Dad1 (Dolichyl-diphosphooligosaccharide--protein glycosyltransferase subunit DAD1) in Drosophila melanogaster

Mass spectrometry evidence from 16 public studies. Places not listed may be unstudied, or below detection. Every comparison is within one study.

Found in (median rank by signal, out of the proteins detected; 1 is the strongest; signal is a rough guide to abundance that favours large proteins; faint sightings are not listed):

- prepupa: #570 of 6900 (1 study)
- larva: #860 of 5100 (2 studies, 710 to 1000)
- male accessory gland: #710 of 1500 (1 study)
- midgut: #920 of 2400 (1 study)
- embryo: #1000 of 1600 (1 study)
- S2R+ cells: #1700 of 4200 (1 study)
- head: #2100 of 5300 (3 studies, 1600 to 2800)
- testis: #2600 of 5700 (1 study)

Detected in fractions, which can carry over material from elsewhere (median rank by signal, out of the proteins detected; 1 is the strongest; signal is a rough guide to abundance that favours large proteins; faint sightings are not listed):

- L2-4 cells, soluble nuclear extract: #160 of 3800 (1 study)
- L2-4 cells, membranes: #170 of 3900 (1 study)
- L2-4 cells, final pellet: #160 of 3300 (1 study)
- embryo, nucleus: #180 of 3600 (1 study)
- L2-4 cells, chromatin: #400 of 3400 (1 study)
- Kc167 cells, nucleus: #460 of 3600 (1 study)
- S2 cells, lipid droplets: #820 of 4100 (1 study)
- L2-4 cells, cytoplasm: #840 of 3300 (1 study)

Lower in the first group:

- P. entomophila infection (16 h) vs uninfected — dissected guts of adult female Drosophila melanogaster — 1.5-fold (n=5)

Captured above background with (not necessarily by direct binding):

- Golgi Mgat2-TurboID vs cytosolic V5-TurboID labeling — NeutrAvidin pull-downs of biotinylated proteins from fat body of Drosophila melanogaster larvae 0 h after wing imaginal disc ablation — 2.9-fold (n=3)
- ER BirA*G3-ER vs cytosolic V5-TurboID labeling — NeutrAvidin pull-downs of biotinylated proteins from fat body of Drosophila melanogaster larvae 0 h after wing imaginal disc ablation — 2-fold (n=3)